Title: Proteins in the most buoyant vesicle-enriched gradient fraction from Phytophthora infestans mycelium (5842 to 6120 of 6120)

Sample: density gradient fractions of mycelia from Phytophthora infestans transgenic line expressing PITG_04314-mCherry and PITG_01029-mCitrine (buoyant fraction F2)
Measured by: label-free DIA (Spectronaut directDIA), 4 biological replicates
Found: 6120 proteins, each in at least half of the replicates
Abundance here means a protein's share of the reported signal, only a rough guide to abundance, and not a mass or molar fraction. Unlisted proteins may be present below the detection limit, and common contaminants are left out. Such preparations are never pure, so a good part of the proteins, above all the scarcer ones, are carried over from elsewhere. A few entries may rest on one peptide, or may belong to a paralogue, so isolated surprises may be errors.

Rank	Gene name	Protein	Share (ppm)	Found in
5842	PITG_21075	conserved hypothetical protein	0.16	2/4
5843	PITG_08141	conserved hypothetical protein	0.16	3/4
5844	PITG_08608	Amino Acid/Auxin Permease (AAAP) Family	0.16	4/4
5845	PITG_04834	conserved hypothetical protein	0.16	3/4
5846	PITG_21595	conserved hypothetical protein	0.16	2/4
5847	PITG_07385	Major Facilitator Superfamily (MFS)	0.16	2/4
5848	PITG_18749	conserved hypothetical protein	0.16	2/4
5849	PITG_15191	conserved hypothetical protein	0.16	4/4
5850	PITG_21914	conserved hypothetical protein	0.16	3/4
5851	PITG_13804	conserved hypothetical protein	0.16	3/4
5852	PITG_17350	conserved hypothetical protein	0.15	4/4
5853	PITG_12989	glutathione S-transferase theta, putative	0.15	3/4
5854	PITG_16319	conserved hypothetical protein	0.15	2/4
5855	PITG_13840	conserved hypothetical protein	0.15	3/4
5856	PITG_14702	conserved hypothetical protein	0.15	2/4
5857	PITG_09851	metalloprotease family M12A, putative	0.15	3/4
5858	PITG_13462	carbohydrate-binding protein, putative	0.15	3/4
5859	PITG_15962	conserved hypothetical protein	0.15	3/4
5860	PITG_07962	histone arginine demethylase, putative	0.15	2/4
5861	PITG_17719	iron-sulfur cluster assembly protein, putative	0.15	2/4
5862	PITG_01383	conserved hypothetical protein	0.15	3/4
5863	PITG_19509	Crinkler (CRN) family protein	0.14	2/4
5864	PITG_06195	metalloprotease family M14A, putative	0.14	3/4
5865	PITG_03691	conserved hypothetical protein	0.14	2/4
5866	PITG_23114	protein kinase, putative	0.14	3/4
5867	PITG_10002	conserved hypothetical protein	0.14	2/4
5868	PITG_15125	secreted RxLR effector peptide protein, putative	0.14	3/4
5869	PITG_10237	Zinc (Zn2)-Iron (Fe2) Permease (ZIP) Family	0.14	2/4
5870	PITG_13157	suppressor of necrosis 1, putative	0.14	3/4
5871	PITG_00894	carbohydrate-binding protein, putative	0.14	2/4
5872	PITG_16855	conserved hypothetical protein	0.14	2/4
5873	PITG_10415	conserved hypothetical protein	0.14	3/4
5874	PITG_08606	conserved hypothetical protein	0.14	2/4
5875	PITG_13292	protease inhibitor Epi9	0.14	2/4
5876	PITG_06643	conserved hypothetical protein	0.14	2/4
5877	PITG_15603	conserved hypothetical protein	0.13	3/4
5878	PITG_20202	conserved hypothetical protein	0.13	3/4
5879	PITG_16526	DNA-directed RNA polymerases III 12.5 kDa polypeptide	0.13	3/4
5880	PITG_01996	transcription factor, putative	0.13	2/4
5881	PITG_03076	ATP-dependent helicase, RECQ family protein	0.13	3/4
5882	PITG_18800	conserved hypothetical protein	0.13	3/4
5883	PITG_08805	hypothetical protein	0.13	2/4
5884	PITG_01455	conserved hypothetical protein	0.13	3/4
5885	PITG_07650	conserved hypothetical protein	0.13	3/4
5886	PITG_03959	conserved hypothetical protein	0.13	3/4
5887	PITG_13147	anaphase-promoting complex subunit 5, putative	0.13	2/4
5888	PITG_20797	tubulin-specific chaperone B, putative	0.13	2/4
5889	PITG_07775	splicing factor 3B subunit, putative	0.13	2/4
5890	PITG_03888	conserved hypothetical protein	0.13	3/4
5891	PITG_16228	conserved hypothetical protein	0.13	2/4
5892	PITG_11884	conserved hypothetical protein	0.13	2/4
5893	PITG_13283	ATP-binding Cassette (ABC) superfamily	0.13	2/4
5894	PITG_08012	conserved hypothetical protein	0.13	2/4
5895	PITG_00272	phosphatidylinositol kinase	0.13	2/4
5896	PITG_06988	transmembrane protein, putative	0.13	2/4
5897	PITG_03443	lipin-like protein	0.12	2/4
5898	PITG_12178	conserved hypothetical protein	0.12	4/4
5899	PITG_19558	conserved hypothetical protein	0.12	2/4
5900	PITG_13365	Poly(U)-binding-splicing factor PUF60, putative	0.12	2/4
5901	PITG_01647	conserved hypothetical protein	0.12	2/4
5902	PITG_06438	conserved hypothetical protein	0.12	3/4
5903	PITG_03965	transmembrane protein, putative	0.12	2/4
5904	PITG_09537	conserved hypothetical protein	0.12	3/4
5905	PITG_20558	conserved hypothetical protein	0.12	2/4
5906	PITG_15534	conserved hypothetical protein	0.12	2/4
5907	PITG_09467	pectin lyase, putative	0.12	3/4
5908	PITG_17728	conserved hypothetical protein	0.12	2/4
5909	PITG_06702	conserved hypothetical protein	0.12	3/4
5910	PITG_19182	DNA cross-link repair protein, putative	0.12	2/4
5911	PITG_11184	conserved hypothetical protein	0.12	2/4
5912	PITG_07964	conserved hypothetical protein	0.12	3/4
5913	PITG_06502	conserved hypothetical protein	0.12	2/4
5914	PITG_13115	conserved hypothetical protein	0.11	3/4
5915	PITG_18960	conserved hypothetical protein	0.11	2/4
5916	PITG_20030	conserved hypothetical protein	0.11	2/4
5917	PITG_00655	conserved hypothetical protein	0.11	2/4
5918	PITG_18224	conserved hypothetical protein	0.11	3/4
5919	PITG_07571	conserved hypothetical protein	0.11	2/4
5920	PITG_06656	conserved hypothetical protein	0.11	3/4
5921	PITG_01944	conserved hypothetical protein	0.11	2/4
5922	PITG_10902	conserved hypothetical protein	0.11	4/4
5923	PITG_00028	aminoacylase-1, putative	0.11	2/4
5924	PITG_07326	conserved hypothetical protein	0.11	2/4
5925	PITG_04977	conserved hypothetical protein	0.11	3/4
5926	PITG_17734	conserved hypothetical protein	0.11	2/4
5927	PITG_02464	conserved hypothetical protein	0.11	3/4
5928	PITG_03242	conserved hypothetical protein	0.11	3/4
5929	PITG_21149	conserved hypothetical protein	0.11	2/4
5930	PITG_02572	conserved hypothetical protein	0.11	2/4
5931	PITG_17021	conserved hypothetical protein	0.11	2/4
5932	PITG_22404	conserved hypothetical protein	0.11	2/4
5933	PITG_00025	conserved hypothetical protein	0.11	3/4
5934	PITG_01231	conserved hypothetical protein	0.11	2/4
5935	PITG_13421	tripeptidyl-peptidase, putative	0.11	3/4
5936	PITG_13914	protein kinase, putative	0.1	2/4
5937	PITG_02620	conserved hypothetical protein	0.1	4/4
5938	PITG_07199	conserved hypothetical protein	0.1	2/4
5939	PITG_11741	conserved hypothetical protein	0.1	2/4
5940	PITG_22924	conserved hypothetical protein	0.1	2/4
5941	PITG_21269	conserved hypothetical protein	0.1	2/4
5942	PITG_06705	conserved hypothetical protein	0.1	2/4
5943	PITG_10792	conserved hypothetical protein	0.098	2/4
5944	PITG_00852	conserved hypothetical protein	0.097	3/4
5945	PITG_11084	transmembrane protein, putative	0.097	3/4
5946	PITG_03817	Major Facilitator Superfamily (MFS)	0.095	2/4
5947	PITG_05323	conserved hypothetical protein	0.095	2/4
5948	PITG_10486	DNA replication complex GINS protein PSF2, putative	0.095	4/4
5949	PITG_04881	conserved hypothetical protein	0.095	3/4
5950	PITG_04725	conserved hypothetical protein	0.094	2/4
5951	PITG_13654	conserved hypothetical protein	0.094	2/4
5952	PITG_01201	ATP-dependent DNA helicase, putative	0.094	2/4
5953	PITG_09446	conserved hypothetical protein	0.092	2/4
5954	PITG_02810	cell division cycle protein 16	0.091	3/4
5955	PITG_07776	conserved hypothetical protein	0.09	3/4
5956	PITG_02284	xanthine dehydrogenase, putative	0.09	2/4
5957	PITG_21724	conserved hypothetical protein	0.089	2/4
5958	PITG_22265	12-oxophytodienoate reductase, putative	0.089	3/4
5959	PITG_16871	conserved hypothetical protein	0.088	2/4
5960	PITG_04079	hypothetical protein	0.088	3/4
5961	PITG_07791	conserved hypothetical protein	0.086	3/4
5962	PITG_13747	Drug/Metabolite Transporter (DMT) Superfamily	0.086	2/4
5963	PITG_16770	conserved hypothetical protein	0.086	3/4
5964	PITG_05355	conserved hypothetical protein	0.085	2/4
5965	PITG_05763	conserved hypothetical protein	0.085	2/4
5966	PITG_03629	conserved hypothetical protein	0.085	2/4
5967	PITG_17165	peptidyl-prolyl cis-trans isomerase E	0.084	2/4
5968	PITG_06402	formin-homology 2 domain-containing protein	0.083	2/4
5969	PITG_03394	conserved hypothetical protein	0.083	2/4
5970	PITG_21316	protein phosphatase methylesterase, putative	0.082	2/4
5971	PITG_21183	conserved hypothetical protein	0.082	2/4
5972	PITG_01226	conserved hypothetical protein	0.082	2/4
5973	PITG_10592	DEAD/DEAH box RNA helicase, putative	0.082	4/4
5974	PITG_14218	conserved hypothetical protein	0.081	3/4
5975	PITG_00851	conserved hypothetical protein	0.081	2/4
5976	PITG_08176	conserved hypothetical protein	0.081	2/4
5977	PITG_05887	conserved hypothetical protein	0.08	3/4
5978	PITG_01252	conserved hypothetical protein	0.078	2/4
5979	PITG_20413	putative GP-anchored serine-rich elicitin INL13-like protein	0.078	2/4
5980	PITG_20854	conserved hypothetical protein	0.077	2/4
5981	PITG_06963	cyclin-Y-like protein	0.077	3/4
5982	PITG_09989	conserved hypothetical protein	0.077	2/4
5983	PITG_14279	conserved hypothetical protein	0.075	2/4
5984	PITG_12302	conserved hypothetical protein	0.074	2/4
5985	PITG_15679	secreted RxLR effector peptide protein, putative	0.074	2/4
5986	PITG_05797	conserved hypothetical protein	0.074	3/4
5987	PITG_20999	conserved hypothetical protein	0.074	3/4
5988	PITG_07312	TATA-box-binding protein	0.072	3/4
5989	PITG_08612	cell 5A endo-1,4-betaglucanase, putative	0.072	3/4
5990	PITG_11153	conserved hypothetical protein	0.072	2/4
5991	PITG_02476	conserved hypothetical protein	0.07	2/4
5992	PITG_15550	conserved hypothetical protein	0.069	3/4
5993	PITG_00234	conserved hypothetical protein	0.069	2/4
5994	PITG_05634	hypothetical protein	0.068	2/4
5995	PITG_17956	croquemort mating protein M82	0.067	2/4
5996	PITG_16538	conserved hypothetical protein	0.067	2/4
5997	PITG_15922	conserved hypothetical protein	0.066	2/4
5998	PITG_17986	conserved hypothetical protein	0.066	2/4
5999	PITG_21599	conserved hypothetical protein	0.065	3/4
6000	PITG_10508	programmed cell death protein 2, putative	0.065	2/4
6001	PITG_04181	conserved hypothetical protein	0.064	3/4
6002	PITG_08000	glucosylceramidase	0.064	2/4
6003	PITG_14006	N-acetyltransferase, putative	0.064	2/4
6004	PITG_03967	conserved hypothetical protein	0.064	2/4
6005	PITG_07099	conserved hypothetical protein	0.064	2/4
6006	PITG_02793	conserved hypothetical protein	0.063	2/4
6007	PITG_16495	conserved hypothetical protein	0.062	2/4
6008	PITG_17966	conserved hypothetical protein	0.061	2/4
6009	PITG_05395	conserved hypothetical protein	0.061	3/4
6010	PITG_10014	conserved hypothetical protein	0.061	3/4
6011	PITG_13255	conserved hypothetical protein	0.06	3/4
6012	PITG_14731	conserved hypothetical protein	0.06	2/4
6013	PITG_01458	pyruvate dehydrogenase	0.06	2/4
6014	PITG_07536	conserved hypothetical protein	0.059	3/4
6015	PITG_06740	conserved hypothetical protein	0.059	3/4
6016	PITG_04549	Ferroportin (FP) Family	0.059	2/4
6017	PITG_02820	phosphatidylinositol-3,4,5-trisphosphate 3-phosphatase, putative	0.058	2/4
6018	PITG_22552	hypothetical protein	0.058	2/4
6019	PITG_03947	conserved hypothetical protein	0.058	2/4
6020	PITG_00809	M96 mating-specific protein family	0.057	2/4
6021	PITG_14212	conserved hypothetical protein	0.057	2/4
6022	PITG_18883	conserved hypothetical protein	0.057	2/4
6023	PITG_11476	conserved hypothetical protein	0.056	2/4
6024	PITG_14605	conserved hypothetical protein	0.056	2/4
6025	PITG_07041	conserved hypothetical protein	0.055	3/4
6026	PITG_16272	M96 mating-specific protein family	0.055	2/4
6027	PITG_16669	transcription factor IIIB, putative	0.055	2/4
6028	PITG_02624	aspartyl protease family A01B, putative	0.054	2/4
6029	PITG_02864	conserved hypothetical protein	0.053	2/4
6030	PITG_15978	conserved hypothetical protein	0.053	3/4
6031	PITG_13636	trypsin protease GIP	0.053	2/4
6032	PITG_12227	conserved hypothetical protein	0.053	2/4
6033	PITG_14101	conserved hypothetical protein	0.052	2/4
6034	PITG_07334	carbohydrate esterase, putative	0.052	2/4
6035	PITG_14611	conserved hypothetical protein	0.052	2/4
6036	PITG_09886	alternative oxidase, mitochondrial precursor	0.051	2/4
6037	PITG_11496	conserved hypothetical protein	0.051	3/4
6038	PITG_01342	conserved hypothetical protein	0.05	3/4
6039	PITG_04511	conserved hypothetical protein	0.049	2/4
6040	PITG_00714	ankyrin-like protein	0.049	2/4
6041	PITG_08100	elongation factor G, putative	0.049	3/4
6042	PITG_00342	conserved hypothetical protein	0.049	2/4
6043	PITG_09096	conserved hypothetical protein	0.048	3/4
6044	PITG_22809	phospholipase D, Pi-sPLD-like-6	0.047	2/4
6045	PITG_06938	conserved hypothetical protein	0.047	3/4
6046	PITG_13309	conserved hypothetical protein	0.046	2/4
6047	PITG_05600	metalloprotease family M67C, putative	0.046	2/4
6048	PITG_05910	secreted RxLR effector peptide protein, putative	0.046	2/4
6049	PITG_04878	cyclin-L1, putative	0.045	2/4
6050	PITG_07087	Major Facilitator Superfamily (MFS)	0.044	2/4
6051	PITG_03748	conserved hypothetical protein	0.044	2/4
6052	PITG_10512	hypothetical protein	0.043	2/4
6053	PITG_01204	DNA mismatch repair protein, putative	0.043	2/4
6054	PITG_09603	conserved hypothetical protein	0.043	3/4
6055	PITG_15569	calpain-like protease	0.042	2/4
6056	PITG_00408	transmembrane protein, putative	0.041	3/4
6057	PITG_19712	conserved hypothetical protein	0.04	2/4
6058	PITG_02570	conserved hypothetical protein	0.04	2/4
6059	PITG_13355	Rab11 family GTPase, putative	0.039	2/4
6060	PITG_22164	conserved hypothetical protein	0.038	2/4
6061	PITG_12764	ubiquitin-specific protease, putative	0.037	2/4
6062	PITG_10815	conserved hypothetical protein	0.037	2/4
6063	PITG_13655	glucanase inhibitor protein, putative	0.036	2/4
6064	PITG_01617	conserved hypothetical protein	0.035	2/4
6065	PITG_06691	cell division control protein 42	0.035	3/4
6066	PITG_11472	Intraflagellar Transport Protein 72/74	0.034	2/4
6067	PITG_20808	serine/threonine protein kinase	0.034	3/4
6068	PITG_07994	dicarboxylate/amino acid:cation (Na or H) symporter (DAACS) family protein	0.034	2/4
6069	PITG_03031	conserved hypothetical protein	0.034	2/4
6070	PITG_04054	conserved hypothetical protein	0.034	3/4
6071	PITG_22541	60S ribosomal export protein NMD3, putative	0.033	2/4
6072	PITG_09578	vesicle transporter GOT1B-like protein	0.033	2/4
6073	PITG_07216		0.032	2/4
6074	PITG_07900	Amino Acid/Auxin Permease (AAAP) Family	0.031	2/4
6075	PITG_05817	aspartyl/Asparaginyl beta-hydroxylase, putative	0.031	2/4
6076	PITG_12265	nuclear prelamin A recognition factor-like protein	0.03	2/4
6077	PITG_08885	conserved hypothetical protein	0.03	2/4
6078	PITG_16335	conserved hypothetical protein	0.029	2/4
6079	PITG_12163	conserved hypothetical protein	0.029	2/4
6080	PITG_21291	conserved hypothetical protein	0.028	2/4
6081	PITG_16462	conserved hypothetical protein	0.028	2/4
6082	PITG_16467	hypothetical protein	0.027	2/4
6083	PITG_07012	transmembrane protein, putative	0.027	2/4
6084	PITG_08311	conserved hypothetical protein	0.027	3/4
6085	PITG_15566	RNA polymerase I-specific transcription initiation factor rrn3, putative	0.026	2/4
6086	PITG_08406	conserved hypothetical protein	0.026	2/4
6087	PITG_17259	conserved hypothetical protein	0.024	2/4
6088	PITG_10946	RING-finger-containing E3 ubiquitin ligase, putative	0.024	3/4
6089	PITG_12669	conserved hypothetical protein	0.024	2/4
6090	PITG_10989	down syndrome critical region protein 3	0.023	2/4
6091	PITG_15748	conserved hypothetical protein	0.023	2/4
6092	PITG_01020	conserved hypothetical protein	0.023	3/4
6093	PITG_18861	conserved hypothetical protein	0.023	2/4
6094	PITG_08684	conserved hypothetical protein	0.023	2/4
6095	PITG_21256	conserved hypothetical protein	0.021	2/4
6096	PITG_05750	secreted RxLR effector peptide protein, putative	0.021	2/4
6097	PITG_01295	long-chain-fatty-acid-CoA ligase, putative	0.02	2/4
6098	PITG_03838	conserved hypothetical protein	0.019	2/4
6099	PITG_08559	conserved hypothetical protein	0.019	2/4
6100	PITG_13323	spore induced hypothetical protein	0.019	2/4
6101	PITG_04902	conserved hypothetical protein	0.018	2/4
6102	PITG_15542	conserved hypothetical protein	0.018	3/4
6103	PITG_15021	conserved hypothetical protein	0.017	2/4
6104	PITG_07043	conserved hypothetical protein	0.017	2/4
6105	PITG_20742	conserved hypothetical protein	0.016	2/4
6106	PITG_20157	Axonemal Inner Arm I1 Intermediate Chain Dynein	0.016	2/4
6107	PITG_21571	conserved hypothetical protein	0.016	2/4
6108	PITG_02164	conserved hypothetical protein	0.015	2/4
6109	PITG_13295	hypothetical protein	0.015	2/4
6110	PITG_09818	conserved hypothetical protein	0.012	2/4
6111	PITG_00016	DNA-binding protein, putative	0.012	2/4
6112	PITG_03155	secreted RxLR effector peptide protein, putative	0.012	2/4
6113	PITG_12338	sugar fermentation stimulation protein	0.011	3/4
6114	PITG_21350	conserved hypothetical protein	0.011	2/4
6115	PITG_14802	conserved hypothetical protein	0.0096	2/4
6116	PITG_05826	conserved hypothetical protein	0.0094	2/4
6117	PITG_11761	conserved hypothetical protein	0.009	2/4
6118	PITG_04230	conserved hypothetical protein	0.0073	2/4
6119	PITG_19106	hypothetical protein	0.0069	2/4
6120	PITG_16898	hypothetical protein	0.0055	2/4